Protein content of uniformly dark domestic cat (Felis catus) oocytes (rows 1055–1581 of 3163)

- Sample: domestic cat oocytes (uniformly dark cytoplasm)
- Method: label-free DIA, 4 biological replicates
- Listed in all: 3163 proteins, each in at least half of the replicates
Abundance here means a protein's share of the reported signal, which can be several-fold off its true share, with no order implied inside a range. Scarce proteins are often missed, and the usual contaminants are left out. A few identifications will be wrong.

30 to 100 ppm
Gene,Protein name
A0A2I2UHF2,Phosphofructokinase domain-containing protein
A0A2I2UN09,Ig mu chain C region
A0A2I2V4Z5,Heat shock factor-binding protein 1
A0A337RT34,6-phosphofructokinase type C
A0A337S1X7,Ig-like domain-containing protein
A0A337S3R0,Complement factor H
A0A337S8X8,AHNAK nucleoprotein
A0A337S9R1,Leucine carboxyl methyltransferase 1
A0A337SKT0,EF-hand domain-containing protein
A0A5F5XBZ4,Ovochymase 1
A0A5F5Y040,inositol-phosphate phosphatase
A0A5F5Y6H2,AHNAK nucleoprotein
AAAS,Aladin
AARS1,Alanine--tRNA ligase
ABAT,"4-aminobutyrate aminotransferase, mitochondrial"
ABCB6,ATP-binding cassette sub-family B member 6
ABCB7,"Iron-sulfur clusters transporter ABCB7, mitochondrial"
ABCB8,Mitochondrial potassium channel ATP-binding subunit
ABHD11,sn-1-specific diacylglycerol lipase ABHD11
ACACA,Acetyl-CoA carboxylase 1
ACADVL,"Very long-chain specific acyl-CoA dehydrogenase, mitochondrial"
ACBD3,Golgi resident protein GCP60
ACOT7,palmitoyl-CoA hydrolase
ACOT9,Acyl-CoA thioesterase 9
ACOX3,Acyl-coenzyme A oxidase
ACSF3,"Malonate--CoA ligase ACSF3, mitochondrial"
ACSS2,"Acetyl-coenzyme A synthetase, cytoplasmic"
ACTL6A,Actin-like protein 6A
ACTN1,Actinin alpha 1
ACTR1A,Actin related protein 1A
AGA,N(4)-(Beta-N-acetylglucosaminyl)-L-asparaginase
AIF1L,Allograft inflammatory factor 1
AIMP2,Aminoacyl tRNA synthase complex-interacting multifunctional protein 2
AKAP12,A-kinase anchoring protein 12
ALDH5A1,"Succinate-semialdehyde dehydrogenase, mitochondrial"
AMPH,Amphiphysin
ANP32E,Acidic leucine-rich nuclear phosphoprotein 32 family member
ANXA11,Annexin
AP2A2,AP-2 complex subunit alpha
AP2M1,AP-2 complex subunit mu
APOA4,Apolipoprotein A-IV
ARFIP2,ADP ribosylation factor interacting protein 2
ARL3,ADP-ribosylation factor-like protein 3
ARL6,ADP-ribosylation factor-like protein 6
ARPC1A,Actin-related protein 2/3 complex subunit
ARSA,Arylsulfatase A
ASL,Argininosuccinate lyase
ASNS,Asparagine synthetase [glutamine-hydrolyzing]
ASPSCR1,Tether containing UBX domain for GLUT4
ASS1,Argininosuccinate synthase
ATG3,Ubiquitin-like-conjugating enzyme ATG3
ATP2A2,Calcium-transporting ATPase
ATP6V1C1,V-type proton ATPase subunit C
ATP6V1F,V-type proton ATPase subunit F
B4GAT1,"Beta-1,4-glucuronyltransferase 1"
BCAM,Basal cell adhesion molecule
BCL2L10,Bcl-2-like protein 10
BPNT1,"3'(2'),5'-bisphosphate nucleotidase 1"
BRD2,(3R)-3-hydroxyacyl-CoA dehydrogenase
BTF3L4,Transcription factor BTF3
C4BPA,Complement component 4 binding protein alpha
CACYBP,Calcyclin-binding protein
CALB1,Calbindin
CAPRIN1,Cell cycle associated protein 1
CAPRIN2,Caprin-2
CAST,Calpastatin
CBR3,Carbonyl reductase (NADPH)
CBX3,Chromo domain-containing protein
CC1H2orf76,Chromosome C1 C2orf76 homolog
CC1H2orf88,Small membrane A-kinase anchor protein
CCDC51,Coiled-coil domain containing 51
CCDC6,Coiled-coil domain containing 6
CCDC93,Coiled-coil domain-containing protein 93
CD1H11orf54,Chromosome D1 C11orf54 homolog
CDH1,Cadherin-1
CDH3,Cadherin 3
CDK5RAP3,CDK5 regulatory subunit associated protein 3
CDV3,CDV3 homolog
CENPH,Centromere protein H
CETN2,Centrin 2
CFB,Complement factor B
CHID1,Chitinase domain-containing protein 1
CHMP6,Charged multivesicular body protein 6
CIAPIN1,Anamorsin
CKB,Creatine kinase B-type
CLINT1,Clathrin interactor 1
CLNS1A,Methylosome subunit pICln
CLPP,ATP-dependent Clp protease proteolytic subunit
CNN3,Calponin
COL6A6,Collagen type VI alpha 6 chain
COPS2,COP9 signalosome complex subunit 2
COPS3,COP9 signalosome complex subunit 3
COPS4,COP9 signalosome complex subunit 4
COPS8,COP9 signalosome subunit 8
COQ6,"Ubiquinone biosynthesis monooxygenase COQ6, mitochondrial"
CPEB1,Cytoplasmic polyadenylation element-binding protein 1
CPM,Carboxypeptidase M
CPNE3,Copine-3
CPSF6,Cleavage and polyadenylation specificity factor subunit 6
CPT2,"Carnitine O-palmitoyltransferase 2, mitochondrial"
CRELD2,protein disulfide-isomerase
CRYL1,L-gulonate 3-dehydrogenase
CSNK2B,Casein kinase II subunit beta
CSRP1,Cysteine and glycine-rich protein 1
CSTB,Cystatin domain-containing protein
CSTF2,Cleavage stimulation factor subunit 2
CTH,Cystathionine gamma-lyase
CTSH,Pro-cathepsin H
CTSZ,Cathepsin Z
CYRIB,CYFIP related Rac1 interactor B
DARS2,"Aspartate--tRNA ligase, mitochondrial"
DCTN2,Dynactin subunit 2
DDAH2,"DDAH family member 2, ADMA-independent"
DDB1,DNA damage-binding protein 1
DDX3X,RNA helicase
DDX4,RNA helicase
DDX43,RNA helicase
DENND6A,DENN domain containing 6A
DEPDC7,DEP domain-containing protein 7
DGAT1,O-acyltransferase
DHRS7,Dehydrogenase/reductase 7
DHRS7B,Dehydrogenase/reductase SDR family member 7B
DHX9,ATP-dependent RNA helicase A
DLGAP5,DLG associated protein 5
DNAJC11,DnaJ homolog subfamily C member 11
DNAJC9,DnaJ homolog subfamily C member 9
DNMT1,DNA (cytosine-5)-methyltransferase
DOP1B,DOP1 leucine zipper like protein B
DPM1,Dolichol-phosphate mannosyltransferase subunit 1
DPP7,Dipeptidyl peptidase 2
DPYSL4,Dihydropyrimidinase-related protein 4
DUT,Deoxyuridine 5'-triphosphate nucleotidohydrolase
DYNC1I2,Cytoplasmic dynein 1 intermediate chain 2
EARS2,"Nondiscriminating glutamyl-tRNA synthetase EARS2, mitochondrial"
EDC4,Enhancer of mRNA-decapping protein 4
EFTUD2,116 kDa U5 small nuclear ribonucleoprotein component
EIF1AX,Eukaryotic translation initiation factor 4C
EIF3A,Eukaryotic translation initiation factor 3 subunit A
EIF3B,Eukaryotic translation initiation factor 3 subunit B
EIF3F,Eukaryotic translation initiation factor 3 subunit F
EIF3J,Eukaryotic translation initiation factor 3 subunit J
EIF4A3,Eukaryotic initiation factor 4A-III
EIF4E,Eukaryotic translation initiation factor 4E
EIF4G2,Eukaryotic translation initiation factor 4 gamma 2
EIF4H,Eukaryotic translation initiation factor 4H
EIF5,Eukaryotic translation initiation factor 5
EIF5B,Eukaryotic translation initiation factor 5B
ELOB,Elongin-B
EMC1,ER membrane protein complex subunit 1
EMC7,Endoplasmic reticulum membrane protein complex subunit 7
EML2,EMAP like 2
ENPP1,Ectonucleotide pyrophosphatase/phosphodiesterase family member 1
ERAP1,Aminopeptidase
ERGIC1,Endoplasmic reticulum-Golgi intermediate compartment protein
ERGIC2,Endoplasmic reticulum-Golgi intermediate compartment protein
ERGIC3,Endoplasmic reticulum-Golgi intermediate compartment protein
ETF1,Eukaryotic peptide chain release factor subunit 1
ETFDH,Electron transfer flavoprotein-ubiquinone oxidoreductase
EWSR1,RNA-binding protein EWS
FBL,Fibrillarin
FIS1,Mitochondrial fission 1 protein
FKBP9,peptidylprolyl isomerase
FLNC,Filamin C
FNDC7,Fibronectin type III domain containing 7
FTH1,Ferritin
FUCA2,Alpha-L-fucosidase
FXR1,FMR1 autosomal homolog 1
G3BP2,Ras GTPase-activating protein-binding protein 2
GAA,Lysosomal alpha-glucosidase
GABARAPL2,Gamma-aminobutyric acid receptor-associated protein-like 2
GALNS,Galactosamine (N-acetyl)-6-sulfatase
GBA3,Cytosolic beta-glucosidase
GCDH,"Glutaryl-CoA dehydrogenase, mitochondrial"
GCLM,Glutamate--cysteine ligase regulatory subunit
GCSH,Glycine cleavage system H protein
GFM1,"Elongation factor G, mitochondrial"
GGCT,Gamma-glutamylcyclotransferase
GGPS1,Geranylgeranyl pyrophosphate synthase
GHDC,GH3 domain containing
GLS2,glutaminase
GLYR1,Cytokine-like nuclear factor N-PAC
GM2A,Ganglioside GM2 activator
GMPPB,mannose-1-phosphate guanylyltransferase
GMPS,GMP synthase [glutamine-hydrolyzing]
GNAI3,G protein subunit alpha i3
GOLGA5,Golgin subfamily A member 5
GPC6,Glypican 6
GPS1,COP9 signalosome complex subunit 1
GPT2,alanine transaminase
GPX4,Glutathione peroxidase
GRHPR,Glyoxylate reductase/hydroxypyruvate reductase
GSPT1,G1 to S phase transition 1
GSTA4,glutathione transferase
GUK1,Guanylate kinase
HAGH,"Hydroxyacylglutathione hydrolase, mitochondrial"
HDHD2,Haloacid dehalogenase-like hydrolase domain-containing protein 2
HECTD1,E3 ubiquitin-protein ligase
HMGB3,High mobility group protein B3
HMOX1,Heme oxygenase 1
HNRNPH3,Heterogeneous nuclear ribonucleoprotein H3
HNRNPUL2,Heterogeneous nuclear ribonucleoprotein U-like protein 2
HP1BP3,Heterochromatin protein 1-binding protein 3
HPCAL1,Hippocalcin-like protein 1
HTRA1,Serine protease HTRA1
HUWE1,E3 ubiquitin-protein ligase HUWE1
IDI1,isopentenyl-diphosphate Delta-isomerase
IGF2R,Cation-independent mannose-6-phosphate receptor
IGFBP7,Insulin-like growth factor-binding protein 7
ILF3,Interleukin enhancer binding factor 3
IQGAP2,IQ motif containing GTPase activating protein 2
ITGA3,Integrin alpha-3
ITGAV,Integrin alpha-V
JPT1,Jupiter microtubule associated homolog 1
KARS1,Lysine--tRNA ligase
KCTD12,Potassium channel tetramerization domain containing 12
KPNA6,Importin subunit alpha
KPNA7,Karyopherin subunit alpha 7
KRAS,"KRAS proto-onco, GTPase"
LAMC1,Laminin subunit gamma-1
LAMP1,Lysosome-associated membrane glycoprotein 1
LAMTOR2,Ragulator complex protein LAMTOR2
LASP1,LIM and SH3 protein 1
LDLR,Low-density lipoprotein receptor
LLGL2,LLGL scribble cell polarity complex component 2
LMNB1,Lamin-B1
LOC101080976,Pregnancy zone protein-like
LOC101085694,Ferritin
LOC101095773,Cytochrome c oxidase subunit
LOC101095877,Solute carrier family 35 member A4
LOC101097497,IF rod domain-containing protein
LRPPRC,"Leucine-rich PPR motif-containing protein, mitochondrial"
LRRC57,Leucine-rich repeat-containing protein 57
LRRFIP2,Leucine-rich repeat flightless-interacting protein 2
LSM6,U6 snRNA-associated Sm-like protein LSm6
LTA4H,Leukotriene A(4) hydrolase
LYRM4,LYR motif containing 4
LZIC,Protein LZIC
LZTFL1,Leucine zipper transcription factor-like protein 1
M3X5F0,Glyoxylate and hydroxypyruvate reductase
M3X6K6,"ATP synthase subunit s, mitochondrial"
M3XD51,Ig-like domain-containing protein
MAGOH,"Mago homolog, exon junction complex subunit"
MAP1B,Microtubule associated protein 1B
MAP1LC3B,Microtubule associated protein 1 light chain 3 beta
MAP2K4,Dual specificity mitogen-activated protein kinase kinase 4
MAT2A,S-adenosylmethionine synthase
MATN2,Matrilin-2
MATR3,Matrin-3
MCM2,DNA replication licensing factor MCM2
MFN1,Mitofusin 1
MGAT1,"Alpha-1,3-mannosyl-glycoprotein 2-beta-N-acetylglucosaminyltransferase"
MIX23,Protein MIX23
MMAB,Corrinoid adenosyltransferase MMAB
MOGS,Mannosyl-oligosaccharide glucosidase
MPI,Mannose-6-phosphate isomerase
MSN,Moesin
MTARC2,Mitochondrial amidoxime reducing component 2
MTHFD1,"C-1-tetrahydrofolate synthase, cytoplasmic"
MTMR3,"phosphatidylinositol-3,5-bisphosphate 3-phosphatase"
MTX2,Metaxin-2
MYH14,Myosin heavy chain 14
MYO1B,Unconventional myosin-Ib
MYO1E,Myosin IE
NAGA,Alpha-galactosidase
NAGLU,Alpha-N-acetylglucosaminidase
NAP1L4,Nucleosome assembly protein 1 like 4
NARS1,"Asparagine--tRNA ligase, cytoplasmic"
NCALD,Neurocalcin-delta
NDC1,Nucleoporin NDC1
NDRG1,N-myc downstream regulated 1
NDRG2,Protein NDRG2
NDRG4,Protein NDRG4
NDUFA12,NADH dehydrogenase [ubiquinone] 1 alpha subcomplex subunit 12
NDUFA13,NADH dehydrogenase [ubiquinone] 1 alpha subcomplex subunit 13
NDUFA9,"NADH dehydrogenase [ubiquinone] 1 alpha subcomplex subunit 9, mitochondrial"
NDUFAF7,Protein arginine methyltransferase NDUFAF7
NDUFB4,NADH dehydrogenase [ubiquinone] 1 beta subcomplex subunit 4
NDUFB5,"NADH dehydrogenase [ubiquinone] 1 beta subcomplex subunit 5, mitochondrial"
NDUFB7,NADH dehydrogenase [ubiquinone] 1 beta subcomplex subunit 7
NDUFB9,NADH dehydrogenase [ubiquinone] 1 beta subcomplex subunit 9
NDUFS2,"NADH dehydrogenase [ubiquinone] iron-sulfur protein 2, mitochondrial"
NDUFS4,"NADH dehydrogenase [ubiquinone] iron-sulfur protein 4, mitochondrial"
NDUFS6,"NADH dehydrogenase [ubiquinone] iron-sulfur protein 6, mitochondrial"
NDUFS7,"NADH dehydrogenase [ubiquinone] iron-sulfur protein 7, mitochondrial"
NFKB2,Nuclear factor kappa B subunit 2
NGLY1,Peptide-N(4)-(N-acetyl-beta-glucosaminyl)asparagine amidase
NIPSNAP2,Nipsnap homolog 2
NIPSNAP3A,NIPSNAP domain-containing protein
NIT1,Deaminated glutathione amidase
NME3,Nucleoside diphosphate kinase
NNT,"NAD(P) transhydrogenase, mitochondrial"
NPC2,NPC intracellular cholesterol transporter 2
NRAS,small monomeric GTPase
NUBP2,Cytosolic Fe-S cluster assembly factor NUBP2
NUCB2,Nucleobindin 2
NUDT21,Cleavage and polyadenylation specificity factor subunit 5
NUDT9,"ADP-ribose pyrophosphatase, mitochondrial"
NUP160,Nucleoporin 160
NUP93,Nuclear pore complex protein Nup93
OAT,Ornithine aminotransferase
OPA3,Outer mitochondrial membrane lipid metabolism regulator OPA3
OS9,Endoplasmic reticulum lectin
OSBP,Oxysterol-binding protein
OSTF1,Osteoclast-stimulating factor 1
OXA1L,OXA1L mitochondrial inner membrane protein
OXSM,"3-oxoacyl-[acyl-carrier-protein] synthase, mitochondrial"
OXSR1,Serine/threonine-protein kinase OSR1
PABPN1,Polyadenylate-binding protein 2
PACSIN2,Protein kinase C and casein kinase substrate in neurons 2
PALM3,Paralemmin 3
PAM16,Mitochondria-associated granulocyte macrophage CSF-signaling molecule
PANK2,pantothenate kinase
PARL,"Presenilin-associated rhomboid-like protein, mitochondrial"
PARP1,
PARS2,"Probable proline--tRNA ligase, mitochondrial"
PC,Pyruvate carboxylase
PDAP1,PDGFA associated protein 1
PDF,Peptide deformylase
PDIA2,Protein disulfide-isomerase A2
PDXDC1,Pyridoxal-dependent decarboxylase domain-containing protein 1
PFKL,ATP-dependent 6-phosphofructokinase
PGK2,Phosphoglycerate kinase
PGLS,6-phosphogluconolactonase
PGM3,Phosphoacetylglucosamine mutase
PITPNB,Phosphatidylinositol transfer protein beta isoform
PLAA,Phospholipase A-2-activating protein
PLOD3,procollagen-lysine 5-dioxygenase
PMPCA,Mitochondrial-processing peptidase subunit alpha
PNP,Purine nucleoside phosphorylase
POFUT2,GDP-fucose protein O-fucosyltransferase 2
POLD2,DNA polymerase delta subunit 2
PPCS,Phosphopantothenate--cysteine ligase
PPM1F,Mitogen-activated protein kinase
PPP2R5D,Serine/threonine-protein phosphatase 2A 56 kDa regulatory subunit
PPP6C,Serine/threonine-protein phosphatase
PPT1,Palmitoyl-protein thioesterase 1
PRCP,Lysosomal Pro-X carboxypeptidase
PRKAG1,5'-AMP-activated protein kinase subunit gamma-1
PRKAR2B,Protein kinase cAMP-dependent type II regulatory subunit beta
PRMT1,type I protein arginine methyltransferase
PRPF8,Pre-mRNA-processing-splicing factor 8
PSIP1,PC4 and SFRS1-interacting protein
PSMB3,Proteasome subunit beta
PSMB4,Proteasome subunit beta
PSMB7,Proteasome subunit beta
PSMD13,26S proteasome non-ATPase regulatory subunit 13
PSMD8,26S proteasome non-ATPase regulatory subunit 8
PSMD9,26S proteasome non-ATPase regulatory subunit 9
PSMG1,Proteasome assembly chaperone 1
PSPC1,Paraspeckle component 1
PTGES2,Prostaglandin E synthase 2
PTPN23,Tyrosine-protein phosphatase non-receptor type 23
PUF60,Poly(U)-binding-splicing factor PUF60
PYCARD,Apoptosis-associated speck-like protein containing a CARD
PYCR3,Pyrroline-5-carboxylate reductase
PYGB,"Alpha-1,4 glucan phosphorylase"
RAB27B,small monomeric GTPase
RAB3A,Ras-related protein Rab-3
RAB3C,Ras-related protein Rab-3
RAB3D,Ras-related protein Rab-3
RAB3GAP2,RAB3 GTPase activating non-catalytic protein subunit 2
RAB5A,small monomeric GTPase
RAB6A,"RAB6A, member RAS onco family"
RBBP4,"RB binding protein 4, chromatin remodeling factor"
RBM4,RNA binding motif protein 4
RCC2,Protein RCC2
RDX,Radixin
RHOT1,Mitochondrial Rho GTPase
RIDA,2-iminobutanoate/2-iminopropanoate deaminase
RNASET2,Ribonuclease T2
RPA1,Replication protein A subunit
RPL31,Large ribosomal subunit protein eL31
RPL32,Ribosomal protein L32
RPL36,60S ribosomal protein L36
RPL5,Large ribosomal subunit protein uL18
RPS17,Small ribosomal subunit protein eS17
RPS21,40S ribosomal protein S21
RRBP1,Ribosome-binding protein 1
RRM1,Ribonucleoside-diphosphate reductase
RSU1,Ras suppressor protein 1
RTN4IP1,"NAD(P)H oxidoreductase RTN4IP1, mitochondrial"
RTRAF,"RNA transcription, translation and transport factor protein"
S100A4,Protein S100
SAE1,SUMO-activating enzyme subunit 1
SARS1,"Serine--tRNA ligase, cytoplasmic"
SCAMP3,Secretory carrier-associated membrane protein
SCML2,Scm polycomb group protein like 2
SCP2,Sterol carrier protein 2
SEC63,Translocation protein SEC63 homolog
SELENOF,Selenoprotein F
SEPTIN7,Septin
SEPTIN8,Septin 8
SERBP1,SERPINE1 mRNA binding protein 1
SERPINB9,Serpin family B member 9
SERPINE2,Glia-derived nexin
SF1,Splicing factor 1
SF3B3,Splicing factor 3B subunit 3
SLC12A6,Solute carrier family 12 member 6
SLC12A9,Solute carrier family 12 member 9
SLC25A1,"Tricarboxylate transport protein, mitochondrial"
SLC25A13,Solute carrier family 25 member 13
SLC25A14,Solute carrier family 25 member 14
SLC27A4,long-chain-fatty-acid--CoA ligase
SLC27A6,long-chain-fatty-acid--CoA ligase
SLC3A2,Solute carrier family 3 member 2
SLC9A6,Sodium/hydrogen exchanger
SNAP91,Clathrin coat assembly protein AP180
SNRNP200,U5 small nuclear ribonucleoprotein 200 kDa helicase
SNRNP70,U1 small nuclear ribonucleoprotein 70 kDa
SNRPA,U1 small nuclear ribonucleoprotein A
SNRPA1,Small nuclear ribonucleoprotein polypeptide A'
SNRPG,Small nuclear ribonucleoprotein G
SNU13,NHP2-like protein 1
SNX2,Sorting nexin-2
SNX3,Sorting nexin-3
SPARC,
SPG11,"SPG11 vesicle trafficking associated, spatacsin"
SPTBN1,Spectrin beta chain
SRI,Sorcin
SRPRA,Signal recognition particle receptor subunit alpha
SRSF9,Serine/arginine-rich splicing factor 9
SSB,La ribonucleoprotein
SSR1,Translocon-associated protein subunit alpha
SSR4,Translocon-associated protein subunit delta
STAMBP,STAM-binding protein
STRAP,Serine-threonine kinase receptor-associated protein
STUB1,E3 ubiquitin-protein ligase CHIP
STX5,Syntaxin-5
SYNJ2BP,Synaptojanin-2-binding protein
TAX1BP1,Tax1 binding protein 1
TAX1BP3,Tax1-binding protein 3
TBC1D13,TBC1 domain family member 13
TBCB,Tubulin-folding cofactor B
TBCC,Tubulin-specific chaperone C
TCEB1,Elongin-C
TDRD1,Tudor domain-containing protein 1
TFB1M,rRNA adenine N(6)-methyltransferase
TFRC,Transferrin receptor protein 1
THBS4,Thrombospondin-4
THEM4,Acyl-coenzyme A thioesterase THEM4
THYN1,Thymocyte nuclear protein 1
TIMM17B,Mitochondrial import inner membrane translocase subunit TIM17
TIMM23,Mitochondrial import inner membrane translocase subunit TIM23
TIMMDC1,"Complex I assembly factor TIMMDC1, mitochondrial"
TLE7,TLE family member 7
TLN1,Talin 1
TM9SF2,Transmembrane 9 superfamily member
TMED1,Transmembrane p24 trafficking protein 1
TMED2,Transmembrane p24 trafficking protein 2
TMED4,Transmembrane p24 trafficking protein 4
TMED7,Transmembrane emp24 domain-containing protein 7
TMEM109,Transmembrane protein 109
TMEM256,Transmembrane protein 256
TMOD3,Tropomodulin 3
TMX2,Thioredoxin-related transmembrane protein 2
TNPO1,Transportin-1
TOLLIP,Toll-interacting protein
TOMM34,Translocase of outer mitochondrial membrane 34
TPD52L2,TPD52 like 2
TPP1,Tripeptidyl peptidase 1
TRAFD1,TRAF-type zinc finger domain-containing protein 1
TRMT11,tRNA (guanine(10)-N(2))-methyltransferase
TRMT112,Multifunctional methyltransferase subunit TRM112-like protein
TSG101,Tumor susceptibility 101
TTC9C,Tetratricopeptide repeat protein 9C
TUBG1,Tubulin gamma chain
TXN2,"Thioredoxin, mitochondrial"
TXNRD2,thioredoxin-disulfide reductase
U2AF1,U2 small nuclear RNA auxiliary factor 1
UBA2,SUMO-activating enzyme subunit 2
UBA6,Ubiquitin-like modifier-activating enzyme 6
UBE2M,NEDD8-conjugating enzyme UBC12
UBE2O,(E3-independent) E2 ubiquitin-conjugating enzyme
UBR4,Ubiquitin protein ligase E3 component n-recognin 4
UBXN4,UBX domain-containing protein 4
UFC1,Ubiquitin-fold modifier-conjugating enzyme 1
UFL1,E3 UFM1-protein ligase 1
UFSP2,Ufm1-specific protease 2
UHRF2,E3 ubiquitin-protein ligase UHRF
UPRT,Uracil phosphoribosyltransferase homolog
UQCC2,Mitochondrial nucleoid factor 1
URAH,5-hydroxyisourate hydrolase
UROD,Uroporphyrinogen decarboxylase
USO1,General vesicular transport factor p115
USP8,Ubiquitin carboxyl-terminal hydrolase 8
USP9X,ubiquitinyl hydrolase 1
VAMP4,Vesicle associated membrane protein 4
VAMP7,Vesicle-associated membrane protein 7
VARS1,Valine--tRNA ligase
WBP1L,Sidoreflexin
WDR5,WD repeat domain 5
WDR77,Methylosome protein WDR77
WFS1,Wolframin
XPNPEP1,Xaa-Pro aminopeptidase 1
XPO1,Exportin-1
XRCC6,X-ray repair cross-complementing protein 6
YARS2,Tyrosine--tRNA ligase
ZAR1,Zygote arrest 1
ZNF207,Zinc finger protein 207
ZW10,Centromere/kinetochore protein zw10 homolog

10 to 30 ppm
Gene name,Protein name
AP2A1,AP-2 complex subunit alpha
ARMC6,Armadillo repeat-containing protein 6
BROX,BRO1 domain-containing protein BROX
CMTR1,Cap-specific mRNA (nucleoside-2'-O-)-methyltransferase 1
COL1A2,Collagen type I alpha 2 chain
DDHD2,DDHD domain containing 2
EIF3G,Eukaryotic translation initiation factor 3 subunit G
FKBP7,peptidylprolyl isomerase
FKBP8,peptidylprolyl isomerase
GSTO1,Glutathione S-transferase omega
LANCL2,LanC-like protein 2
LMNB2,Lamin-B2
NENF,Neudesin
PLIN3,Perilipin
PPIL3,Peptidyl-prolyl cis-trans isomerase
PPP1R7,Protein phosphatase 1 regulatory subunit 7
PRPF6,Pre-mRNA-processing factor 6
PTS,6-pyruvoyl tetrahydrobiopterin synthase
RNH1,Ribonuclease inhibitor
RPS11,Small ribosomal subunit protein uS17
SLC27A3,long-chain-fatty-acid--CoA ligase
TRAPPC11,Trafficking protein particle complex subunit 11
TSNAX,Translin-associated protein X
TST,Sulfurtransferase
TUSC2,"Tumor suppressor 2, mitochondrial calcium regulator"
VPS37C,VPS37C subunit of ESCRT-I
ZNF865,Splicing factor U2AF 65 kDa subunit